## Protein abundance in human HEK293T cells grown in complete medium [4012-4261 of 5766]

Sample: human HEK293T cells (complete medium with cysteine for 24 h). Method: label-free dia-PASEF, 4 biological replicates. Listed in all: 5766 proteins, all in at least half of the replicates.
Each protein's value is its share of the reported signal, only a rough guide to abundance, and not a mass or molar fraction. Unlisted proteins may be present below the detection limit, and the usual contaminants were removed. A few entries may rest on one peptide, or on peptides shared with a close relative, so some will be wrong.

Rank	Gene	Description	Amount (ppm)	Found in
4012	LARP6	La-related protein 6	14	4/4
4013	UBTD2	Ubiquitin domain-containing protein 2	14	4/4
4014	MAP3K7	Mitogen-activated protein kinase kinase kinase 7	14	4/4
4015	CADM4	Cell adhesion molecule 4	14	4/4
4016	UHRF1	E3 ubiquitin-protein ligase UHRF1	14	4/4
4017	VTI1B	Vesicle transport through interaction with t-SNAREs homolog 1B	14	4/4
4018	VKORC1L1	Vitamin K epoxide reductase complex subunit 1-like protein 1	14	4/4
4019	PIGK	GPI-anchor transamidase	14	4/4
4020	ZNF185	Zinc finger protein 185	14	4/4
4021	TOE1	Target of EGR1 protein 1	14	4/4
4022	DEAF1	Deformed epidermal autoregulatory factor 1 homolog	14	4/4
4023	ATG4B	Cysteine protease ATG4B	14	4/4
4024	NUDT2	Bis(5'-nucleosyl)-tetraphosphatase [asymmetrical]	14	4/4
4025	MGME1	Mitochondrial genome maintenance exonuclease 1	14	4/4
4026	AP1G1	AP-1 complex subunit gamma-1	14	4/4
4027	TNPO2	Transportin-2	14	4/4
4028	MRTO4	mRNA turnover protein 4 homolog	14	4/4
4029	EIF2AK2	Interferon-induced, double-stranded RNA-activated protein kinase	14	4/4
4030	MTCL1	Microtubule cross-linking factor 1	14	4/4
4031	FDFT1	Squalene synthase	14	4/4
4032	WDR26	WD repeat-containing protein 26	14	4/4
4033	RGCC	Regulator of cell cycle RGCC	14	4/4
4034	IPO11	Importin-11	14	4/4
4035	FRA10AC1	Protein FRA10AC1	14	4/4
4036	PDIA5	Protein disulfide-isomerase A5	14	4/4
4037	CRABP2	Cellular retinoic acid-binding protein 2	14	4/4
4038	RPAP1	RNA polymerase II-associated protein 1	14	4/4
4039	VPS29	Vacuolar protein sorting-associated protein 29	14	4/4
4040	CORO7	Coronin-7	14	4/4
4041	SALL1	Sal-like protein 1	14	4/4
4042	NEBL	Nebulette	14	4/4
4043	KCTD17	BTB/POZ domain-containing protein KCTD17	14	4/4
4044	TBL2	Transducin beta-like protein 2	14	4/4
4045	SFT2D3	Vesicle transport protein SFT2C	14	4/4
4046	HTT	Huntingtin	14	4/4
4047	TMEM38B	Trimeric intracellular cation channel type B	14	4/4
4048	TRIP13	Pachytene checkpoint protein 2 homolog	14	4/4
4049	PCDH7	Protocadherin-7	14	4/4
4050	ATP1A3	Sodium/potassium-transporting ATPase subunit alpha-3	14	4/4
4051	CDK5	Cyclin-dependent kinase 5	14	4/4
4052	RRAS2	Ras-related protein R-Ras2	14	4/4
4053	PTPN1	Tyrosine-protein phosphatase non-receptor type 1	14	4/4
4054	AP2A2	AP-2 complex subunit alpha-2	14	4/4
4055	CEPT1	Choline/ethanolaminephosphotransferase 1	14	4/4
4056	TRMT61A	tRNA (adenine(58)-N(1))-methyltransferase catalytic subunit TRMT61A	14	4/4
4057	PPFIA3	Liprin-alpha-3	14	4/4
4058	CHD1	Chromodomain-helicase-DNA-binding protein 1	14	4/4
4059	DTL	Denticleless protein homolog	14	4/4
4060	AGGF1	Angiogenic factor with G patch and FHA domains 1	14	4/4
4061	APOOL	MICOS complex subunit MIC27	14	3/4
4062	PALS1	Protein PALS1	14	4/4
4063	CTNNA2	Catenin alpha-2	14	2/4
4064	UBR5	E3 ubiquitin-protein ligase UBR5	14	4/4
4065	COPS7B	COP9 signalosome complex subunit 7b	14	4/4
4066	ATXN7L3	Ataxin-7-like protein 3	14	4/4
4067	BLOC1S6	Biogenesis of lysosome-related organelles complex 1 subunit 6	14	4/4
4068	FBLN1	Fibulin-1	14	4/4
4069	HMBOX1	Homeobox-containing protein 1	14	4/4
4070	PKNOX2	Homeobox protein PKNOX2	14	4/4
4071	IGF1R	Insulin-like growth factor 1 receptor	14	4/4
4072	FAM193A	Protein FAM193A	14	4/4
4073	ACAD9	Complex I assembly factor ACAD9, mitochondrial	14	4/4
4074	ATL2	Atlastin-2	14	4/4
4075	IMPDH1	Inosine-5'-monophosphate dehydrogenase 1	14	4/4
4076	KIF18B	Kinesin-like protein KIF18B	14	4/4
4077	EHD4	EH domain-containing protein 4	14	4/4
4078	UBE4B	Ubiquitin conjugation factor E4 B	14	4/4
4079	ARL2	ADP-ribosylation factor-like protein 2	14	4/4
4080	CARMIL1	F-actin-uncapping protein LRRC16A	14	4/4
4081	ASAP1	Arf-GAP with SH3 domain, ANK repeat and PH domain-containing protein 1	14	3/4
4082	DPH5	Diphthine methyl ester synthase	14	4/4
4083	TMEM165	Putative divalent cation/proton antiporter TMEM165	14	4/4
4084	TMEM9	Proton-transporting V-type ATPase complex assembly regulator TMEM9	14	3/4
4085	MRC2	C-type mannose receptor 2	14	4/4
4086	DOCK7	Dedicator of cytokinesis protein 7	14	4/4
4087	CNOT9	CCR4-NOT transcription complex subunit 9	14	4/4
4088	IRF3	Interferon regulatory factor 3	14	4/4
4089	SMTN	Smoothelin	14	4/4
4090	SDF2	Stromal cell-derived factor 2	14	4/4
4091	TMOD1	Tropomodulin-1	14	4/4
4092	ZEB2	Zinc finger E-box-binding homeobox 2	14	4/4
4093	GON4L	GON-4-like protein	14	4/4
4094	ATP11C	Phospholipid-transporting ATPase IG	14	4/4
4095	TYRO3	Tyrosine-protein kinase receptor TYRO3	14	4/4
4096	CEP164	Centrosomal protein of 164 kDa	14	4/4
4097	POLR1F	DNA-directed RNA polymerase I subunit RPA43	14	4/4
4098	KLF3	Krueppel-like factor 3	13	4/4
4099	HSP90AA4P	Putative heat shock protein HSP 90-alpha A4	13	4/4
4100	FNTA	Protein farnesyltransferase/geranylgeranyltransferase type-1 subunit alpha	13	4/4
4101	GJA1	Gap junction alpha-1 protein	13	4/4
4102	NOTCH3	Neurogenic locus notch homolog protein 3	13	4/4
4103	CCDC134	Coiled-coil domain-containing protein 134	13	4/4
4104	ADPRS	ADP-ribosylhydrolase ARH3	13	4/4
4105	TMEM87A	Transmembrane protein 87A	13	4/4
4106	GNAO1	Guanine nucleotide-binding protein G(o) subunit alpha	13	4/4
4107	ZNF48	Zinc finger protein 48	13	4/4
4108	ARL15	ADP-ribosylation factor-like protein 15	13	4/4
4109	NSD3	Histone-lysine N-methyltransferase NSD3	13	4/4
4110	TRIP4	Activating signal cointegrator 1	13	4/4
4111	GYS1	Glycogen [starch] synthase, muscle	13	4/4
4112	MRNIP	MRN complex-interacting protein	13	4/4
4113	RALGAPA1	Ral GTPase-activating protein subunit alpha-1	13	3/4
4114	NKIRAS2	NF-kappa-B inhibitor-interacting Ras-like protein 2	13	4/4
4115	ARL13B	ADP-ribosylation factor-like protein 13B	13	4/4
4116	LMBRD1	Lysosomal cobalamin transport escort protein LMBD1	13	4/4
4117	NOVA2	RNA-binding protein Nova-2	13	4/4
4118	TMCO1	Calcium load-activated calcium channel	13	4/4
4119	TBCD	Tubulin-specific chaperone D	13	4/4
4120	PRKACA	cAMP-dependent protein kinase catalytic subunit alpha	13	4/4
4121	PRDM10	PR domain zinc finger protein 10	13	4/4
4122	CDS2	Phosphatidate cytidylyltransferase 2	13	3/4
4123	UVRAG	UV radiation resistance-associated gene protein	13	4/4
4124	MCEE	Methylmalonyl-CoA epimerase, mitochondrial	13	4/4
4125	PPWD1	Peptidylprolyl isomerase domain and WD repeat-containing protein 1	13	4/4
4126	EXOSC1	Exosome complex component CSL4	13	4/4
4127	CD19	B-lymphocyte antigen CD19	13	4/4
4128	PDCD11	Protein RRP5 homolog	13	4/4
4129	DCTN4	Dynactin subunit 4	13	4/4
4130	MTHFR	Methylenetetrahydrofolate reductase (NADPH)	13	4/4
4131	CCNB2	G2/mitotic-specific cyclin-B2	13	4/4
4132	PYCR3	Pyrroline-5-carboxylate reductase 3	13	4/4
4133	HSD17B4	Peroxisomal multifunctional enzyme type 2	13	4/4
4134	VEZT	Vezatin	13	4/4
4135	PPCDC	Phosphopantothenoylcysteine decarboxylase	13	3/4
4136	MAK16	Protein MAK16 homolog	13	4/4
4137	SMAD2	Mothers against decapentaplegic homolog 2	13	4/4
4138	BASP1	Brain acid soluble protein 1	13	4/4
4139	NOVA1	RNA-binding protein Nova-1	13	4/4
4140	COG7	Conserved oligomeric Golgi complex subunit 7	13	4/4
4141	SASH1	SAM and SH3 domain-containing protein 1	13	4/4
4142	CCNB1	G2/mitotic-specific cyclin-B1	13	4/4
4143	DPM3	Dolichol-phosphate mannosyltransferase subunit 3	13	4/4
4144	ZNF316	Zinc finger protein 316	13	3/4
4145	MLLT3	Protein AF-9	13	3/4
4146	CDKN2D	Cyclin-dependent kinase 4 inhibitor D	13	4/4
4147	TMEM258	Dolichyl-diphosphooligosaccharide--protein glycosyltransferase subunit TMEM258	13	4/4
4148	SCPEP1	Retinoid-inducible serine carboxypeptidase	13	4/4
4149	MVB12A	Multivesicular body subunit 12A	13	4/4
4150	SLC35F6	Solute carrier family 35 member F6	13	4/4
4151	FLII	Protein flightless-1 homolog	13	4/4
4152	PRDM2	PR domain zinc finger protein 2	13	4/4
4153	LENG8	Leukocyte receptor cluster member 8	13	4/4
4154	MYO6	Unconventional myosin-VI	13	4/4
4155	ZKSCAN4	Zinc finger protein with KRAB and SCAN domains 4	13	4/4
4156	ERF	ETS domain-containing transcription factor ERF	13	4/4
4157	EMC4	ER membrane protein complex subunit 4	13	4/4
4158	MMS19	MMS19 nucleotide excision repair protein homolog	13	4/4
4159	TTF2	Transcription termination factor 2	13	4/4
4160	TMEM106B	Transmembrane protein 106B	13	4/4
4161	FBXO7	F-box only protein 7	13	4/4
4162	PMVK	Phosphomevalonate kinase	13	4/4
4163	TMX2	Thioredoxin-related transmembrane protein 2	13	4/4
4164	MEX3D	RNA-binding protein MEX3D	13	4/4
4165	GPR107	Protein GPR107	13	4/4
4166	COG3	Conserved oligomeric Golgi complex subunit 3	13	4/4
4167	TBC1D23	TBC1 domain family member 23	13	4/4
4168	ACOT2/ACOT1	Acyl-coenzyme A thioesterase 2, mitochondrial	13	4/4
4169	EVI5	Ecotropic viral integration site 5 protein homolog	13	4/4
4170	GTF3C1	General transcription factor 3C polypeptide 1	13	4/4
4171	GSE1	Genetic suppressor element 1	13	4/4
4172	NUBP2	Cytosolic Fe-S cluster assembly factor NUBP2	13	4/4
4173	PCNX3	Pecanex-like protein 3	13	4/4
4174	NIT1	Deaminated glutathione amidase	13	4/4
4175	ASPSCR1	Tether containing UBX domain for GLUT4	13	4/4
4176	TAF11	Transcription initiation factor TFIID subunit 11	13	3/4
4177	ATXN3	Ataxin-3	13	4/4
4178	NIBAN2	Protein Niban 2	13	4/4
4179	ISCA1	Iron-sulfur cluster assembly 1 homolog, mitochondrial	13	4/4
4180	SORBS3	Vinexin	13	4/4
4181	KLF16	Krueppel-like factor 16	13	4/4
4182	CRACR2A	EF-hand calcium-binding domain-containing protein 4B	13	4/4
4183	BCL9L	B-cell CLL/lymphoma 9-like protein	13	4/4
4184	SKA1	SKA complex subunit 1	13	4/4
4185	ADIPOR1	Adiponectin receptor protein 1	13	3/4
4186	HOOK2	Protein Hook homolog 2	13	4/4
4187	RRAGC	Ras-related GTP-binding protein C	13	4/4
4188	GSN	Gelsolin	13	4/4
4189	ZBTB10	Zinc finger and BTB domain-containing protein 10	13	4/4
4190	FBXL19	F-box/LRR-repeat protein 19	13	4/4
4191	LCLAT1	Lysocardiolipin acyltransferase 1	13	4/4
4192	MFAP3	Microfibril-associated glycoprotein 3	13	4/4
4193	POLR2G	DNA-directed RNA polymerase II subunit RPB7	13	4/4
4194	TAGLN3	Transgelin-3	13	4/4
4195	WDR74	WD repeat-containing protein 74	13	4/4
4196	LMOD1	Leiomodin-1	13	4/4
4197	SERINC1	Serine incorporator 1	13	4/4
4198	IFT25	Intraflagellar transport protein 25 homolog	13	4/4
4199	TELO2	Telomere length regulation protein TEL2 homolog	13	4/4
4200	UBE2S	Ubiquitin-conjugating enzyme E2 S	13	4/4
4201	BCAM	Basal cell adhesion molecule	13	4/4
4202	RRN3	RNA polymerase I-specific transcription initiation factor RRN3	13	4/4
4203	USP6NL	USP6 N-terminal-like protein	13	4/4
4204	ZFX	Zinc finger X-chromosomal protein	13	4/4
4205	TIA1	Cytotoxic granule associated RNA binding protein TIA1	13	4/4
4206	SS18L1	Calcium-responsive transactivator	13	4/4
4207	PHLDB2	Pleckstrin homology-like domain family B member 2	13	4/4
4208	ABHD10	Palmitoyl-protein thioesterase ABHD10, mitochondrial	12	4/4
4209	CPAP	Centrosomal P4.1-associated protein	12	4/4
4210	BPNT2	Golgi-resident adenosine 3',5'-bisphosphate 3'-phosphatase	12	4/4
4211	RNMT	mRNA cap guanine-N(7) methyltransferase	12	4/4
4212	ATRAID	All-trans retinoic acid-induced differentiation factor	12	4/4
4213	RHOT2	Mitochondrial Rho GTPase 2	12	4/4
4214	CLDND1	Claudin domain-containing protein 1	12	3/4
4215	ACBD5	Acyl-CoA-binding domain-containing protein 5	12	4/4
4216	ABCC1	Multidrug resistance-associated protein 1	12	4/4
4217	RAP1GAP	Rap1 GTPase-activating protein 1	12	3/4
4218	NUP160	Nuclear pore complex protein Nup160	12	4/4
4219	EMC6	ER membrane protein complex subunit 6	12	4/4
4220	ELF2	ETS-related transcription factor Elf-2	12	4/4
4221	PTGR2	Prostaglandin reductase 2	12	4/4
4222	SKIC2	Superkiller complex protein 2	12	4/4
4223	ZMAT3	Zinc finger matrin-type protein 3	12	4/4
4224	RREB1	Ras-responsive element-binding protein 1	12	4/4
4225	PLOD2	Procollagen-lysine,2-oxoglutarate 5-dioxygenase 2	12	4/4
4226	CYB5R1	NADH-cytochrome b5 reductase 1	12	3/4
4227	NOTCH1	Neurogenic locus notch homolog protein 1	12	4/4
4228	SENP6	Sentrin-specific protease 6	12	4/4
4229	MYC	Myc proto-oncogene protein	12	4/4
4230	CHMP2A	Charged multivesicular body protein 2a	12	3/4
4231	ACTR1B	Beta-centractin	12	4/4
4232	PCK2	Phosphoenolpyruvate carboxykinase [GTP], mitochondrial	12	4/4
4233	KCTD5	BTB/POZ domain-containing protein KCTD5	12	4/4
4234	SACM1L	Phosphatidylinositol-3-phosphatase SAC1	12	4/4
4235	VAMP4	Vesicle-associated membrane protein 4	12	4/4
4236	RPAP2	Putative RNA polymerase II subunit B1 CTD phosphatase RPAP2	12	4/4
4237	PNKD	Probable thioesterase PNKD	12	4/4
4238	CDC27	Cell division cycle protein 27 homolog	12	4/4
4239	BRAT1	Integrator complex assembly factor BRAT1	12	4/4
4240	RMND5A	E3 ubiquitin-protein transferase RMND5A	12	4/4
4241	SLC4A7	Sodium bicarbonate cotransporter 3	12	4/4
4242	NELFCD	Negative elongation factor C/D	12	4/4
4243	LRRC40	Leucine-rich repeat-containing protein 40	12	4/4
4244	NOB1	RNA-binding protein NOB1	12	4/4
4245	SETD5	Histone-lysine N-methyltransferase SETD5	12	4/4
4246	FLVCR1	Choline/ethanolamine transporter FLVCR1	12	4/4
4247	RAB18	Ras-related protein Rab-18	12	4/4
4248	EIF2B5	Translation initiation factor eIF2B subunit epsilon	12	4/4
4249	NDUFB8	NADH dehydrogenase [ubiquinone] 1 beta subcomplex subunit 8, mitochondrial	12	4/4
4250	NR2C2	Nuclear receptor subfamily 2 group C member 2	12	4/4
4251	DMTN	Dematin	12	4/4
4252	CENPH	Centromere protein H	12	4/4
4253	GGPS1	Geranylgeranyl pyrophosphate synthase	12	4/4
4254	PRKCI	Protein kinase C iota type	12	4/4
4255	CHMP6	Charged multivesicular body protein 6	12	4/4
4256	ADAM17	Disintegrin and metalloproteinase domain-containing protein 17	12	4/4
4257	POGLUT3	Protein O-glucosyltransferase 3	12	4/4
4258	NNT	NAD(P) transhydrogenase, mitochondrial	12	4/4
4259	ZFYVE9	Zinc finger FYVE domain-containing protein 9	12	4/4
4260	ELF1	ETS-related transcription factor Elf-1	12	4/4
4261	TMEM126A	Transmembrane protein 126A	12	4/4